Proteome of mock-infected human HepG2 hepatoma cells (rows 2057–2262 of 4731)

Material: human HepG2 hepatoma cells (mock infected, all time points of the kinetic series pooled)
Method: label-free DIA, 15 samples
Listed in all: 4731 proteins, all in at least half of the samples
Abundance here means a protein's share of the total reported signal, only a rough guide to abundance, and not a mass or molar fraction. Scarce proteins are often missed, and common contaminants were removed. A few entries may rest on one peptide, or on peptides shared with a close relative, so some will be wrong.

2057. Pyridoxal-dependent decarboxylase domain-containing protein 1 (PDXDC1) | 66 ppm
2058. Transcription elongation factor SPT4 (SUPT4H1) | 66 ppm, detected in 14 of 15
2059. Small ribosomal subunit protein mS25 (MRPS25) | 66 ppm, detected in 14 of 15
2060. SWI/SNF-related matrix-associated actin-dependent regulator of chromatin subfamily A member 4 (SMARCA4) | 66 ppm
2061. Eukaryotic translation initiation factor 1 (EIF1) | 66 ppm
2062. Exosome complex component RRP45 (EXOSC9) | 66 ppm
2063. UTP--glucose-1-phosphate uridylyltransferase (UGP2) | 66 ppm
2064. Exosome complex component RRP43 (EXOSC8) | 66 ppm
2065. Beta-mannosidase (MANBA) | 66 ppm
2066. Fanconi anemia core complex-associated protein 100 (FAAP100) | 65 ppm
2067. Protein kish-A (TMEM167A) | 65 ppm
2068. Protein NDRG1 (NDRG1) | 65 ppm
2069. Proton-coupled folate transporter (SLC46A1) | 65 ppm, detected in 13 of 15
2070. Adenylosuccinate lyase (ADSL) | 65 ppm
2071. Transmembrane protein 33 (TMEM33) | 65 ppm
2072. Zinc finger protein 638 (ZNF638) | 65 ppm
2073. Protein phosphatase 1 regulatory subunit 7 (PPP1R7) | 65 ppm
2074. GTPase-activating protein and VPS9 domain-containing protein 1 (GAPVD1) | 65 ppm, detected in 12 of 15
2075. Complex I intermediate-associated protein 30, mitochondrial (NDUFAF1) | 65 ppm
2076. Ubiquitin carboxyl-terminal hydrolase 36 (USP36) | 65 ppm
2077. Spliceosome-associated protein CWC15 homolog (CWC15) | 65 ppm
2078. Protein eva-1 homolog A (EVA1A) | 65 ppm
2079. Afadin (AFDN) | 65 ppm
2080. Galactosylgalactosylxylosylprotein 3-beta-glucuronosyltransferase 3 (B3GAT3) | 65 ppm
2081. CYFIP-related Rac1 interactor B (CYRIB) | 65 ppm
2082. NADH dehydrogenase [ubiquinone] 1 beta subcomplex subunit 9 (NDUFB9) | 65 ppm
2083. Target of Myb1 membrane trafficking protein (TOM1) | 65 ppm
2084. Anaphase-promoting complex subunit 7 (ANAPC7) | 65 ppm
2085. Succinate dehydrogenase cytochrome b560 subunit, mitochondrial (SDHC) | 65 ppm, detected in 14 of 15
2086. Fibronectin type III domain-containing protein 3B (FNDC3B) | 65 ppm
2087. Large ribosomal subunit protein uL1m (MRPL1) | 65 ppm
2088. Glutamate-rich WD repeat-containing protein 1 (GRWD1) | 65 ppm
2089. Rab11 family-interacting protein 1 (RAB11FIP1) | 64 ppm
2090. CD99 antigen (CD99) | 64 ppm
2091. Mitochondrial genome maintenance exonuclease 1 (MGME1) | 64 ppm
2092. Ras-related protein Rab-17 (RAB17) | 64 ppm
2093. La-related protein 4 (LARP4) | 64 ppm
2094. Sulfiredoxin-1 (SRXN1) | 64 ppm
2095. Mitotic checkpoint protein BUB3 (BUB3) | 64 ppm
2096. LIM domain and actin-binding protein 1 (LIMA1) | 64 ppm
2097. Hsp90 co-chaperone Cdc37 (CDC37) | 64 ppm
2098. Type-1 angiotensin II receptor-associated protein (AGTRAP) | 64 ppm
2099. Mitochondrial carrier homolog 1 (MTCH1) | 64 ppm
2100. Vitamin K epoxide reductase complex subunit 1-like protein 1 (VKORC1L1) | 64 ppm
2101. WAS/WASL-interacting protein family member 2 (WIPF2) | 64 ppm, detected in 14 of 15
2102. Sulfotransferase 2A1 (SULT2A1) | 64 ppm
2103. SURP and G-patch domain-containing protein 2 (SUGP2) | 64 ppm
2104. DNA-directed RNA polymerase I subunit RPA1 (POLR1A) | 64 ppm
2105. BET1-like protein (BET1L) | 64 ppm
2106. UMP-CMP kinase (CMPK1) | 64 ppm
2107. Electron transfer flavoprotein-ubiquinone oxidoreductase, mitochondrial (ETFDH) | 64 ppm, detected in 12 of 15
2108. Synaptophysin-like protein 1 (SYPL1) | 64 ppm
2109. Protein phosphatase 1G (PPM1G) | 64 ppm, detected in 14 of 15
2110. Ethylmalonyl-CoA decarboxylase (ECHDC1) | 64 ppm
2111. Phosphoserine phosphatase (PSPH) | 64 ppm
2112. Oxysterol-binding protein 2 (OSBP2) | 64 ppm
2113. General transcription factor 3C polypeptide 1 (GTF3C1) | 64 ppm
2114. Mitochondrial inner membrane m-AAA protease component paraplegin (SPG7) | 64 ppm
2115. Exonuclease 3'-5' domain-containing protein 2 (EXD2) | 63 ppm
2116. Band 4.1-like protein 2 (EPB41L2) | 63 ppm
2117. Protein O-glucosyltransferase 1 (POGLUT1) | 63 ppm
2118. RBM10 | 63 ppm
2119. Ankycorbin (RAI14) | 63 ppm
2120. Large ribosomal subunit protein bL28m (MRPL28) | 63 ppm
2121. mRNA export factor GLE1 (GLE1) | 63 ppm
2122. Signal transducer and activator of transcription 3 (STAT3) | 63 ppm
2123. Acyl-coenzyme A synthetase ACSM5, mitochondrial (ACSM5) | 63 ppm, detected in 12 of 15
2124. Zinc finger CCCH-type antiviral protein 1 (ZC3HAV1) | 63 ppm
2125. Glucosamine 6-phosphate N-acetyltransferase (GNPNAT1) | 63 ppm
2126. EMILIN-1 (EMILIN1) | 63 ppm
2127. Small subunit processome component 20 homolog (UTP20) | 63 ppm
2128. Probable proline--tRNA ligase, mitochondrial (PARS2) | 63 ppm, detected in 14 of 15
2129. ATP synthase F(0) complex subunit a (MT-ATP6) | 63 ppm
2130. Transmembrane protein 41B (TMEM41B) | 63 ppm
2131. Serine/threonine-protein kinase mTOR (MTOR) | 63 ppm, detected in 14 of 15
2132. Large ribosomal subunit protein uL2 (RPL8) | 63 ppm
2133. Vesicle transport protein SEC20 (BNIP1) | 63 ppm
2134. Protein BUD31 homolog (BUD31) | 63 ppm
2135. Metastasis-associated protein MTA2 (MTA2) | 63 ppm
2136. Calpain-2 catalytic subunit (CAPN2) | 63 ppm
2137. U3 small nucleolar ribonucleoprotein protein MPP10 (MPHOSPH10) | 63 ppm
2138. Small COPII coat GTPase SAR1A (SAR1A) | 63 ppm
2139. Splicing factor 3A subunit 3 (SF3A3) | 63 ppm
2140. ADP-ribosylation factor-related protein 1 (ARFRP1) | 63 ppm
2141. Dihydroorotate dehydrogenase (quinone), mitochondrial (DHODH) | 63 ppm
2142. Clathrin light chain B (CLTB) | 63 ppm, detected in 14 of 15
2143. Pyridoxal phosphate homeostasis protein (PLPBP) | 63 ppm
2144. Tight junction protein 2 (TJP2) | 63 ppm
2145. WD repeat-containing protein 5 (WDR5) | 62 ppm
2146. Heparin cofactor 2 (SERPIND1) | 62 ppm
2147. Serine/arginine-rich splicing factor 6 (SRSF6) | 62 ppm
2148. Crk-like protein (CRKL) | 62 ppm
2149. Protein Aster-C (GRAMD1C) | 62 ppm
2150. CDP-diacylglycerol--inositol 3-phosphatidyltransferase (CDIPT) | 62 ppm
2151. HMG domain-containing protein 3 (HMGXB3) | 62 ppm
2152. Integrin alpha-2 (ITGA2) | 62 ppm
2153. C7orf50 | 62 ppm
2154. Cytosolic acyl coenzyme A thioester hydrolase (ACOT7) | 62 ppm
2155. Phosphomannomutase 2 (PMM2) | 62 ppm
2156. Phosphatidylinositol 5-phosphate 4-kinase type-2 gamma (PIP4K2C) | 62 ppm
2157. Acyl-CoA-binding protein (DBI) | 62 ppm
2158. Phosphopentomutase (PGM2) | 62 ppm
2159. Importin subunit alpha-1 (KPNA2) | 62 ppm
2160. Heat shock 70 kDa protein 4L (HSPA4L) | 62 ppm, detected in 13 of 15
2161. Myosin-14 (MYH14) | 62 ppm
2162. Macrophage migration inhibitory factor (MIF) | 62 ppm
2163. Importin-7 (IPO7) | 62 ppm
2164. Small ribosomal subunit protein uS3m (MRPS24) | 62 ppm
2165. Putative peptidyl-tRNA hydrolase PTRHD1 (PTRHD1) | 62 ppm
2166. GMP reductase 2 (GMPR2) | 62 ppm
2167. Casein kinase II subunit alpha' (CSNK2A2) | 62 ppm
2168. Oxysterol-binding protein 1 (OSBP) | 62 ppm, detected in 14 of 15
2169. Peroxisomal carnitine O-octanoyltransferase (CROT) | 62 ppm
2170. TBC1 domain family member 20 (TBC1D20) | 62 ppm
2171. Tetratricopeptide repeat protein 7A (TTC7A) | 62 ppm
2172. Zinc finger C3HC-type protein 1 (ZC3HC1) | 62 ppm
2173. Proteasome subunit beta type-2 (PSMB2) | 61 ppm
2174. Signal transducing adapter molecule 1 (STAM) | 61 ppm
2175. Vacuolar protein sorting-associated protein 72 homolog (VPS72) | 61 ppm, detected in 13 of 15
2176. Inositol monophosphatase 1 (IMPA1) | 61 ppm
2177. Annexin A2 (ANXA2) | 61 ppm
2178. Ras-related protein Rab-24 (RAB24) | 61 ppm
2179. Chronophin (PDXP) | 61 ppm
2180. Syndecan-4 (SDC4) | 61 ppm
2181. CD2 antigen cytoplasmic tail-binding protein 2 (CD2BP2) | 61 ppm
2182. Solute carrier organic anion transporter family member 2B1 (SLCO2B1) | 61 ppm
2183. Protein FAM98B (FAM98B) | 61 ppm, detected in 11 of 15
2184. Deoxynucleotidyltransferase terminal-interacting protein 2 (DNTTIP2) | 61 ppm
2185. Twinfilin-1 (TWF1) | 61 ppm
2186. Mannose-P-dolichol utilization defect 1 protein (MPDU1) | 61 ppm
2187. Eukaryotic translation initiation factor 4 gamma 1 (EIF4G1) | 61 ppm
2188. Acyl-coenzyme A synthetase ACSM2A, mitochondrial (ACSM2A) | 61 ppm, detected in 12 of 15
2189. Trafficking protein particle complex subunit 8 (TRAPPC8) | 61 ppm
2190. ADAMTS-like protein 2 (ADAMTSL2) | 61 ppm, detected in 14 of 15
2191. SUN domain-containing protein 2 (SUN2) | 61 ppm
2192. Sphingomyelin phosphodiesterase 4 (SMPD4) | 61 ppm
2193. EF-hand domain-containing protein D2 (EFHD2) | 61 ppm
2194. Anoctamin-6 (ANO6) | 61 ppm
2195. Nucleoside diphosphate kinase 6 (NME6) | 61 ppm
2196. Poly(U)-binding-splicing factor PUF60 (PUF60) | 61 ppm
2197. Frataxin, mitochondrial (FXN) | 61 ppm
2198. Long-chain fatty acid transport protein 5 (SLC27A5) | 61 ppm
2199. Plasminogen receptor (KT) (PLGRKT) | 60 ppm, detected in 12 of 15
2200. Ras-related protein Rab-3A (RAB3A) | 60 ppm, detected in 12 of 15
2201. High mobility group protein B1 (HMGB1) | 60 ppm
2202. Protein transport protein Sec24A (SEC24A) | 60 ppm
2203. COP9 signalosome complex subunit 4 (COPS4) | 60 ppm
2204. CCAAT/enhancer-binding protein beta (CEBPB) | 60 ppm, detected in 14 of 15
2205. Small ribosomal subunit protein mS38 (AURKAIP1) | 60 ppm
2206. A-kinase anchor protein 8 (AKAP8) | 60 ppm
2207. Pyridoxal kinase (PDXK) | 60 ppm
2208. Oxysterol-binding protein-related protein 8 (OSBPL8) | 60 ppm
2209. Peroxisomal membrane protein PEX14 (PEX14) | 60 ppm
2210. RNA polymerase II subunit A C-terminal domain phosphatase SSU72 (SSU72) | 60 ppm, detected in 10 of 15
2211. WD repeat-containing protein 75 (WDR75) | 60 ppm
2212. ER lumen protein-retaining receptor 2 (KDELR2) | 60 ppm
2213. Phosphatidylserine synthase 1 (PTDSS1) | 60 ppm
2214. GTP-binding protein Rheb (RHEB) | 60 ppm
2215. Ribosome biogenesis protein NOP53 (NOP53) | 60 ppm
2216. Exportin-1 (XPO1) | 60 ppm
2217. Protein O-glucosyltransferase 2 (POGLUT2) | 59 ppm
2218. Tetratricopeptide repeat protein 38 (TTC38) | 59 ppm
2219. 5-taurinomethyluridine-[tRNA] synthase subunit MTO1, mitochondrial (MTO1) | 59 ppm, detected in 14 of 15
2220. Peroxisomal ATPase PEX6 (PEX6) | 59 ppm
2221. Cytochrome c oxidase assembly factor 7 (COA7) | 59 ppm
2222. CCAAT/enhancer-binding protein zeta (CEBPZ) | 59 ppm
2223. Di-N-acetylchitobiase (CTBS) | 59 ppm, detected in 14 of 15
2224. Leucyl-cystinyl aminopeptidase (LNPEP) | 59 ppm
2225. Sodium-dependent serotonin transporter (SLC6A4) | 59 ppm
2226. NLR family member X1 (NLRX1) | 59 ppm
2227. Nucleolar protein 10 (NOL10) | 59 ppm
2228. Transmembrane protein 87A (TMEM87A) | 59 ppm
2229. Polyhomeotic-like protein 2 (PHC2) | 59 ppm
2230. ER membrane protein complex subunit 9 (EMC9) | 59 ppm
2231. DNA methyltransferase 1-associated protein 1 (DMAP1) | 58 ppm
2232. Ras-related protein Ral-B (RALB) | 58 ppm
2233. Bystin (BYSL) | 58 ppm
2234. Tyrosine-protein phosphatase non-receptor type 2 (PTPN2) | 58 ppm
2235. Protein lin-7 homolog A (LIN7A) | 58 ppm, detected in 14 of 15
2236. Dystrobrevin alpha (DTNA) | 58 ppm
2237. AH receptor-interacting protein (AIP) | 58 ppm
2238. NF-X1-type zinc finger protein NFXL1 (NFXL1) | 58 ppm
2239. Calcium and integrin-binding protein 1 (CIB1) | 58 ppm
2240. Bis(monoacylglycero)phosphate synthase CLN5 (CLN5) | 58 ppm
2241. Ubiquitin carboxyl-terminal hydrolase isozyme L5 (UCHL5) | 58 ppm
2242. Laminin subunit gamma-1 (LAMC1) | 58 ppm
2243. Vacuole membrane protein 1 (VMP1) | 58 ppm
2244. U3 small nucleolar RNA-associated protein 14 homolog A (UTP14A) | 58 ppm
2245. Endoplasmic reticulum-Golgi intermediate compartment protein 3 (ERGIC3) | 58 ppm
2246. Sterol O-acyltransferase 1 (SOAT1) | 58 ppm
2247. Dystrophin (DMD) | 58 ppm
2248. Nuclear autoantigenic sperm protein (NASP) | 58 ppm, detected in 13 of 15
2249. Fibronectin type-III domain-containing protein 3A (FNDC3A) | 58 ppm
2250. Protein O-mannosyl-transferase TMTC3 (TMTC3) | 57 ppm
2251. Proteasome activator complex subunit 4 (PSME4) | 57 ppm
2252. VIP36-like protein (LMAN2L) | 57 ppm
2253. Mitochondrial import inner membrane translocase subunit Tim22 (TIMM22) | 57 ppm, detected in 14 of 15
2254. Sodium/potassium-transporting ATPase subunit alpha-4 (ATP1A4) | 57 ppm, detected in 14 of 15
2255. Twinfilin-2 (TWF2) | 57 ppm
2256. Transmembrane protein 35B (TMEM35B) | 57 ppm
2257. Protein odr-4 homolog (ODR4) | 57 ppm
2258. Nucleolar protein 14 (NOP14) | 57 ppm
2259. HBS1-like protein (HBS1L) | 57 ppm, detected in 14 of 15
2260. Eukaryotic translation initiation factor 3 subunit M (EIF3M) | 57 ppm, detected in 11 of 15
2261. Mannose-1-phosphate guanylyltransferase catalytic subunit beta (GMPPB) | 57 ppm, detected in 14 of 15
2262. Membrane-spanning 4-domains subfamily A member 3 (MS4A3) | 57 ppm